## Plasmodium falciparum BRO1 domain-containing protein, putative (PF3D7_1224200) [Q8I5H5]

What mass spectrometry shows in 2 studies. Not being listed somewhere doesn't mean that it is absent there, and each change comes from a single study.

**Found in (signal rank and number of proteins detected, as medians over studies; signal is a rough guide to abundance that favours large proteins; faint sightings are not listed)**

- cultured cells [rank 2700 of 4100 (1 study)]

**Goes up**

- DPL deletion vs wild type, day 12 [Plasmodium falciparum IGP2 gametocytes in cultured human red blood cells]: 1.9× (n=4)

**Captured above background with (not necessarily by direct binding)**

- PhIL1-BirA-GFP with biotin vs wild-type 3D7 with biotin [streptavidin pull-downs from Plasmodium falciparum PfPhIL1-BirA-GFP blood-stage parasites vs streptavidin pull-downs from Plasmodium falciparum 3D7 blood-stage parasites]: 2.8× (n=2)